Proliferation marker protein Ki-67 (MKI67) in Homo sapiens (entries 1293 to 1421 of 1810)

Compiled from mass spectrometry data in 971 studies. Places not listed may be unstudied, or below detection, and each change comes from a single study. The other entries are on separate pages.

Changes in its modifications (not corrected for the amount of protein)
S357 phosphorylation (P46013): human foreskin fibroblast HFF-1 cells; monkeypox virus infection (24 h) vs mock: 1.5-fold higher (n=5)
S357 phosphorylation (P46013): human Jurkat T cells; activation for 6 h vs unstimulated: 1.9-fold higher (n=3)
S357 phosphorylation (P46013): human liver cancer cells; PIM3 overexpression vs control: 2.5-fold higher (n=3)
S357 phosphorylation (P46013): human MIA PaCa-2 pancreatic cancer cells; MRTX1257 (24 h) vs DMSO: 1.8-fold lower (n=4)
S357 phosphorylation (P46013): human OVCAR5 ovarian cancer cells; cisplatin for 24 h vs untreated, V5 control cells: 2.6-fold higher (n=4)
S357 phosphorylation (P46013): human OVCAR5 ovarian cancer cells; cisplatin for 24 h vs untreated, V5-CT45 cells: 2.9-fold higher (n=4)
S357 phosphorylation (P46013): human pancreatic ductal adenocarcinoma cells; copanlisib (24 h) vs vehicle control (24 h): 2.1-fold lower (n=3)
S357 phosphorylation (P46013): human pancreatic ductal adenocarcinoma cells; copanlisib plus subasumstat (24 h) vs vehicle control (24 h): 1.9-fold lower (n=3)
S357 phosphorylation (P46013): human RPE1 epithelial cells; DYRK1B-SFB overexpression (doxycycline, 36 h) vs DYRK1B control line: 1.6-fold lower (n=2)
S357 phosphorylation (P46013): human RPE-1 retinal pigment epithelial cells; DYRK1A(WT)-SFB overexpression vs parental: 5.3-fold lower (n=4)
S357 phosphorylation (P46013): human RPE-1 retinal pigment epithelial cells; kinase-dead DYRK1A(K188R)-SFB vs wild-type DYRK1A-SFB overexpression: 4.2-fold higher (n=4)
S357 phosphorylation (P46013): human pluripotent stem cells differentiating into cerebral organoids; 4 days vs 0 min of differentiation: 1.4-fold lower (n=4)
S357 phosphorylation (P46013): human pluripotent stem cells differentiating into cerebral organoids; 8 days vs 0 min of differentiation: 1.5-fold lower (n=4)
S357 phosphorylation (P46013): human SW837 colorectal cancer cells; MRTX1257 (24 h) vs DMSO: 1.4-fold lower (n=4)
S357 phosphorylation (P46013): human U251 glioblastoma cells; 10 µM ALGERNON (72 h) vs untreated: 2.1-fold higher (n=4)
S357 phosphorylation (P46013): orthotopic xenograft tumours of human HPAF-II pancreatic cancer cells in NSG mice; ETC-159 (56 h) vs vehicle: 5-fold lower (n=5)
S374 phosphorylation (P46013): human DLD-1 cells; 10% serum (10 min) vs untreated: 3.1-fold higher (n=4)
S374 phosphorylation (P46013): human HaCaT cells; 10% serum (10 min) vs untreated: 1.9-fold higher (n=4)
S374 phosphorylation (P46013): human PANC-1 pancreatic carcinoma cells; vvDD-IL2 vaccinia virus infection vs mock: 1.7-fold lower (n=4)
S374 phosphorylation (P46013): human retinal pigment epithelial cells; USP7 inhibitor (2 h) vs untreated: 1.9-fold higher (n=3)
S374 phosphorylation (P46013): human retinal pigment epithelial cells; USP7 inhibitor (4 h) vs untreated: 2.2-fold higher (n=2)
S374 phosphorylation (P46013): human retinal pigment epithelial cells; okadaic acid vs untreated: 2-fold higher (n=3)
S374 phosphorylation (P46013): human RPE-1 retinal pigment epithelial cells; DYRK1A(WT)-SFB overexpression vs parental: 8-fold lower (n=4)
S374 phosphorylation (P46013): human RPE-1 retinal pigment epithelial cells; kinase-dead DYRK1A(K188R)-SFB vs wild-type DYRK1A-SFB overexpression: 8.2-fold higher (n=4)
S374 phosphorylation (P46013): human skin-derived mast cells cultured from skin; SCF (8 min) vs untreated: 2.1-fold higher (n=3)
S374 phosphorylation (P46013): human skin-derived mast cells cultured from foreskin tissue; SCF (8 min) vs untreated: 2.1-fold higher (n=3)
S374 phosphorylation (P46013): human SW-480 colorectal adenocarcinoma cells; LB-100 (4 µM, 12 h) vs untreated: 3.6-fold higher (n=4)
S374 phosphorylation (P46013): human SW837 colorectal cancer cells; MRTX1257 (72 h) vs DMSO: 2-fold lower (n=4)
S411 phosphorylation (P46013): human A549 cells; HBSS starvation (1 h) vs fed DMEM: 2.4-fold lower (n=6)
S411 phosphorylation (P46013): human PANC-1 pancreatic carcinoma cells; vvDD-IL2 vaccinia virus infection vs mock: 1.3-fold lower (n=4)
S411 phosphorylation (P46013): human pancreatic ductal adenocarcinoma cells; copanlisib plus subasumstat (24 h) vs vehicle control (24 h): 1.7-fold lower (n=3)
S460 phosphorylation (P46013): human PANC-1 pancreatic carcinoma cells; vvDD-IL2 vaccinia virus infection vs mock: 1.5-fold lower (n=4)
S507 phosphorylation (P46013): human A549 cells; HBSS starvation (1 h) vs fed DMEM: 1.5-fold lower (n=6)
S507 phosphorylation (P46013): human cardiac myocytes (HCM) in culture; 10% serum (10 min) vs untreated: 5.4-fold higher (n=4)
S507 phosphorylation (P46013): human DLD-1 cells; 10% serum (10 min) vs untreated: 7.4-fold higher (n=4)
S507 phosphorylation (P46013): human HaCaT cells; 10% serum (10 min) vs untreated: 8-fold higher (n=4)
S507 phosphorylation (P46013): human hepatocellular carcinoma cells, phosphopeptide-enriched; glucagon vs vehicle: 5.8-fold higher (n=4)
S507 phosphorylation (P46013): human ML-1 cells; 10% serum (10 min) vs untreated: 2.3-fold higher (n=4)
S507 phosphorylation (P46013): human RPE-1 retinal pigment epithelial cells; DYRK1A(WT)-SFB overexpression vs parental: 7.3-fold lower (n=4)
S507 phosphorylation (P46013): human RPE-1 retinal pigment epithelial cells; kinase-dead DYRK1A(K188R)-SFB vs wild-type DYRK1A-SFB overexpression: 8.2-fold higher (n=4)
S507 phosphorylation (P46013): human SW-480 colorectal adenocarcinoma cells; LB-100 (4 µM, 12 h) vs untreated: 4.9-fold higher (n=4)
S507 and/or T525 phosphorylation (P46013): human U251 glioblastoma cells; 10 µM ALGERNON (72 h) vs untreated: 2.2-fold higher (n=4)
S538 phosphorylation (P46013): human BL-2 Burkitt lymphoma cells; 30 min anti-IgM stimulation vs unstimulated, both with DMSO solvent: 2-fold lower (n=2)
S538 phosphorylation (P46013): human HCT116 cells; Salmonella infection (2 h) vs uninfected: 2.4-fold lower (n=3)
S538 phosphorylation (P46013): human hepatocellular carcinoma cells, phosphopeptide-enriched; glucagon vs vehicle: 3.5-fold higher (n=4)
S538 phosphorylation (P46013): human OVCAR5 ovarian cancer cells; cisplatin for 24 h vs untreated, V5 control cells: 2.3-fold lower (n=4)
S538 phosphorylation (P46013): human OVCAR5 ovarian cancer cells; cisplatin for 24 h vs untreated, V5-CT45 cells: 2.1-fold lower (n=4)
S538 phosphorylation (P46013): human PANC-1 pancreatic carcinoma cells; vvDD-IL2 vaccinia virus infection vs mock: 1.3-fold lower (n=4)
S538 phosphorylation (P46013): human pancreatic ductal adenocarcinoma cells; copanlisib plus subasumstat (24 h) vs vehicle control (24 h): 1.6-fold lower (n=3)
S538 phosphorylation (P46013): human RPE-1 retinal pigment epithelial cells; DYRK1A(WT)-SFB overexpression vs parental: 3.7-fold lower (n=4)
S538 phosphorylation (P46013): human RPE-1 retinal pigment epithelial cells; kinase-dead DYRK1A(K188R)-SFB vs wild-type DYRK1A-SFB overexpression: 5.4-fold higher (n=4)
S538 phosphorylation (P46013): human SW-480 colorectal adenocarcinoma cells; LB-100 (4 µM, 12 h) vs untreated: 3.5-fold higher (n=4)
S538 phosphorylation (P46013): human U937 cells (control clones); TNF plus Smac mimetic plus IDN-6556 vs TNF plus Smac mimetic (3 h): 3.5-fold lower (n=7)
S538 and/or T543 phosphorylation (P46013): human foreskin fibroblast HFF-1 cells; monkeypox virus infection (12 h) vs mock: 2.1-fold lower (n=5)
S538 and/or T543 phosphorylation (P46013): human foreskin fibroblast HFF-1 cells; monkeypox virus infection (24 h) vs mock: 2.5-fold lower (n=5)
S538 and/or T543 phosphorylation (P46013): human U251 glioblastoma cells; 10 µM ALGERNON (72 h) vs untreated: 2.2-fold higher (n=4)
S575 phosphorylation (P46013): human pancreatic ductal adenocarcinoma cells; copanlisib plus subasumstat (24 h) vs vehicle control (24 h): 2-fold lower (n=3)
S579 phosphorylation (P46013): human A549 cells; HBSS starvation (1 h) vs fed DMEM: 1.7-fold lower (n=6)
S579 phosphorylation (P46013): human A549-ACE2 cells; SARS-CoV-2 infection (24 h) vs mock: 1.8-fold lower (n=3)
S579 phosphorylation (P46013): FACS-sorted erythroid cells from in vitro differentiation of human CD34+ hematopoietic stem and progenitor cells; orthochromatic stage vs polychromatophilic stage: 3.6-fold lower (n=4)
S579 phosphorylation (P46013): human HCT116 cells; Salmonella infection (30 min) vs uninfected: 2.2-fold lower (n=3)
S579 phosphorylation (P46013): human HCT116 cells; Salmonella infection (2 h) vs uninfected: 1.9-fold lower (n=3)
S579 phosphorylation (P46013): human pancreatic ductal adenocarcinoma cells; copanlisib plus subasumstat (24 h) vs vehicle control (24 h): 1.7-fold lower (n=3)
S579 phosphorylation (P46013): human retinal pigment epithelial cells; okadaic acid vs untreated: 1.3-fold lower (n=3)
S579 phosphorylation (P46013): human RPE1 epithelial cells; DYRK1B-SFB overexpression (doxycycline, 36 h) vs DYRK1B control line: 1.8-fold lower (n=2)
S579 phosphorylation (P46013): human RPE-1 retinal pigment epithelial cells; DYRK1A(WT)-SFB overexpression vs parental: 2.7-fold lower (n=4)
S579 phosphorylation (P46013): human RPE-1 retinal pigment epithelial cells; kinase-dead DYRK1A(K188R)-SFB vs wild-type DYRK1A-SFB overexpression: 2.6-fold higher (n=4)
S579 phosphorylation (P46013): human pluripotent stem cells differentiating into cerebral organoids; 8 days vs 0 min of differentiation: 1.4-fold lower (n=4)
S579 phosphorylation (P46013): human SW-480 colorectal adenocarcinoma cells; LB-100 (4 µM, 12 h) vs untreated: 3.1-fold higher (n=4)
S584 phosphorylation (P46013): human A549-ACE2 cells; SARS-CoV-2 infection (24 h) vs mock: 1.6-fold lower (n=3)
S584 phosphorylation (P46013): human cardiac myocytes (HCM) in culture; 10% serum (10 min) vs untreated: 1.9-fold lower (n=4)
S584 phosphorylation (P46013): FACS-sorted erythroid cells from in vitro differentiation of human CD34+ hematopoietic stem and progenitor cells; orthochromatic stage vs polychromatophilic stage: 4-fold lower (n=4)
S584 phosphorylation (P46013): human H1975 lung adenocarcinoma cells; osimertinib-resistant AZR3 vs sensitive parental, both treated with 50 nM osimertinib for 1 h: 2.4-fold higher (n=3)
S584 phosphorylation (P46013): human H1975 lung adenocarcinoma cells; osimertinib-resistant AZR4 vs sensitive parental, both treated with 50 nM osimertinib for 1 h: 1.7-fold lower (n=3)
S584 phosphorylation (P46013): human NCI-H358 lung cancer cells; MRTX1257 (24 h) vs DMSO: 1.4-fold lower (n=4)
S584 phosphorylation (P46013): human HCT116 cells; Salmonella infection (30 min) vs uninfected: 2.4-fold lower (n=3)
S584 phosphorylation (P46013): human MM.1S multiple myeloma cells; z-VAD-FMK added to carfilzomib vs carfilzomib alone: 2.1-fold lower (n=3)
S584 phosphorylation (P46013): human PANC-1 pancreatic carcinoma cells; vvDD-IL2 vaccinia virus infection vs mock: 1.6-fold lower (n=4)
S584 phosphorylation (P46013): human RPE1 epithelial cells; DYRK1B-SFB overexpression (doxycycline, 36 h) vs DYRK1B control line: 3.4-fold lower (n=2)
S584 phosphorylation (P46013): human RPE-1 retinal pigment epithelial cells; DYRK1A(WT)-SFB overexpression vs parental: 3.7-fold lower (n=4)
S584 phosphorylation (P46013): human RPE-1 retinal pigment epithelial cells; kinase-dead DYRK1A(K188R)-SFB vs wild-type DYRK1A-SFB overexpression: 3.4-fold higher (n=4)
S584 phosphorylation (P46013): human pluripotent stem cells differentiating into cerebral organoids; 8 days vs 0 min of differentiation: 1.3-fold lower (n=4)
S584 phosphorylation (P46013): human SW837 colorectal cancer cells; MRTX1257 (24 h) vs DMSO: 1.4-fold lower (n=4)
S584 phosphorylation (P46013): human U251 glioblastoma cells; 10 µM ALGERNON (72 h) vs untreated: 3.6-fold higher (n=4)
S605 phosphorylation (P46013): human pluripotent stem cells differentiating into cerebral organoids; 8 days vs 0 min of differentiation: 1.4-fold lower (n=4)
S621 phosphorylation (P46013): human BL-2 Burkitt lymphoma cells; 30 min anti-IgM stimulation vs unstimulated, both with DMSO solvent: 4.1-fold lower (n=2)
S621 phosphorylation (P46013): human PANC-1 pancreatic carcinoma cells; vvDD-IL2 vaccinia virus infection vs mock: 2-fold lower (n=4)
S621 phosphorylation (P46013): human RPE-1 retinal pigment epithelial cells; DYRK1A(WT)-SFB overexpression vs parental: 4.5-fold lower (n=4)
S621 phosphorylation (P46013): human RPE-1 retinal pigment epithelial cells; kinase-dead DYRK1A(K188R)-SFB vs wild-type DYRK1A-SFB overexpression: 5.1-fold higher (n=4)
S621 phosphorylation (P46013): human SW-480 colorectal adenocarcinoma cells; LB-100 (4 µM, 12 h) vs untreated: 4-fold higher (n=4)
S621 phosphorylation (P46013): human U251 glioblastoma cells; 10 µM ALGERNON (72 h) vs untreated: 2.6-fold higher (n=4)
S648 phosphorylation (P46013): human A549 cells; HBSS starvation (1 h) vs fed DMEM: 2.4-fold lower (n=6)
S648 phosphorylation (P46013): human BL-2 Burkitt lymphoma cells; 30 min anti-IgM stimulation vs unstimulated, both with DMSO solvent: 3.2-fold lower (n=2)
S648 phosphorylation (P46013): human HCT116 cells; Salmonella infection (2 h) vs uninfected: 2.6-fold lower (n=3)
S648 phosphorylation (P46013): human pancreatic ductal adenocarcinoma cells; copanlisib plus subasumstat (24 h) vs vehicle control (24 h): 3-fold lower (n=3)
S648 phosphorylation (P46013): human SW-480 colorectal adenocarcinoma cells; LB-100 (4 µM, 12 h) vs untreated: 3.9-fold higher (n=4)
S648 phosphorylation (P46013): human U251 glioblastoma cells; 10 µM ALGERNON (72 h) vs untreated: 2.3-fold higher (n=4)
S651 phosphorylation (P46013): human RPE1 epithelial cells; DYRK1B-SFB overexpression (doxycycline, 36 h) vs DYRK1B control line: 2.4-fold lower (n=2)
S713 phosphorylation (P46013): human A549 cells; HBSS starvation (1 h) vs fed DMEM: 1.7-fold lower (n=6)
S713 phosphorylation (P46013): human SW-480 colorectal adenocarcinoma cells; LB-100 (4 µM, 12 h) vs untreated: 3.8-fold higher (n=4)
S713 phosphorylation (P46013): human U251 glioblastoma cells; 10 µM L41 (72 h) vs untreated: 2.3-fold higher (n=4)
S713 phosphorylation (P46013): human U251 glioblastoma cells; 10 µM ALGERNON (72 h) vs untreated: 3.4-fold higher (n=4)
S793 phosphorylation (P46013): human retinal pigment epithelial cells; okadaic acid vs untreated: 1.3-fold higher (n=3)
S827 phosphorylation (P46013): human 5637 bladder cancer cells; hypoxia and glucose deprivation vs normoxia and glucose-replete: 2.9-fold lower (n=3)
S827 phosphorylation (P46013): human DLD-1 cells; 10% serum (10 min) vs untreated: 1.6-fold lower (n=4)
S827 phosphorylation (P46013): human OVCAR5 ovarian cancer cells; cisplatin for 24 h vs untreated, V5-CT45 cells: 1.9-fold lower (n=4)
S827 phosphorylation (P46013): human PANC-1 pancreatic carcinoma cells; vvDD-IL2 vaccinia virus infection vs mock: 1.5-fold lower (n=4)
S827 phosphorylation (P46013): human retinal pigment epithelial cells; USP7 inhibitor (2 h) vs untreated: 2.2-fold lower (n=3)
S827 phosphorylation (P46013): human retinal pigment epithelial cells; USP7 inhibitor (4 h) vs untreated: 2.5-fold lower (n=2)
S827 phosphorylation (P46013): human retinal pigment epithelial cells; okadaic acid vs untreated: 1.6-fold lower (n=3)
S827 phosphorylation (P46013): human RPE1 epithelial cells; DYRK1B-SFB overexpression (doxycycline, 36 h) vs DYRK1B control line: 13-fold lower (n=2)
S827 phosphorylation (P46013): human RPE-1 retinal pigment epithelial cells; DYRK1A(WT)-SFB overexpression vs parental: 4.4-fold lower (n=4)
S827 phosphorylation (P46013): human RPE-1 retinal pigment epithelial cells; kinase-dead DYRK1A(K188R)-SFB vs wild-type DYRK1A-SFB overexpression: 3.4-fold higher (n=4)
S827 phosphorylation (P46013): human pluripotent stem cells differentiating into cerebral organoids; 4 days vs 0 min of differentiation: 1.4-fold lower (n=4)
S827 phosphorylation (P46013): human pluripotent stem cells differentiating into cerebral organoids; 8 days vs 0 min of differentiation: 1.4-fold lower (n=4)
S827 phosphorylation (P46013): human U251 glioblastoma cells; 10 µM ALGERNON (72 h) vs untreated: 1.6-fold higher (n=4)
S859 phosphorylation (P46013): human A549-ACE2 cells; SARS-CoV-2 infection (24 h) vs mock: 1.6-fold higher (n=3)
S859 phosphorylation (P46013): human retinal pigment epithelial cells; USP7 inhibitor (2 h) vs untreated: 1.7-fold higher (n=3)
S859 phosphorylation (P46013): human retinal pigment epithelial cells; USP7 inhibitor (4 h) vs untreated: 1.9-fold higher (n=2)
S859 phosphorylation (P46013): human retinal pigment epithelial cells; okadaic acid vs untreated: 1.4-fold higher (n=3)
S859 phosphorylation (P46013): human pluripotent stem cells differentiating into cerebral organoids; 4 days vs 0 min of differentiation: 1.5-fold lower (n=4)
S859 phosphorylation (P46013): human pluripotent stem cells differentiating into cerebral organoids; 8 days vs 0 min of differentiation: 2-fold lower (n=4)
S878 phosphorylation (P46013): human SW-480 colorectal adenocarcinoma cells; LB-100 (4 µM, 12 h) vs untreated: 5.3-fold higher (n=4)
T1017 phosphorylation (P46013): human A549 cells; HBSS starvation (1 h) vs fed DMEM: 1.9-fold lower (n=6)
T1017 phosphorylation (P46013): human BL-2 Burkitt lymphoma cells; 30 min anti-IgM stimulation vs unstimulated, both with DMSO solvent: 2.9-fold lower (n=2)
T1017 phosphorylation (P46013): human SW-480 colorectal adenocarcinoma cells; LB-100 (4 µM, 12 h) vs untreated: 3.8-fold higher (n=4)
T1091 phosphorylation (P46013): human ACHN kidney cancer cells with RICTOR shRNA vs human ACHN kidney cancer cells with scrambled shRNA; RICTOR shRNA vs scrambled shRNA, both not irradiated: 2.6-fold higher (n=4)
T1091 phosphorylation (P46013): human ACHN kidney cancer cells with RICTOR shRNA vs human ACHN kidney cancer cells with scrambled shRNA; RICTOR shRNA vs scrambled shRNA, both after ionizing irradiation: 5.1-fold higher (n=4)
T1091 phosphorylation (P46013): human BL-2 Burkitt lymphoma cells; 30 min anti-IgM stimulation vs unstimulated, both with DMSO solvent: 2-fold lower (n=2)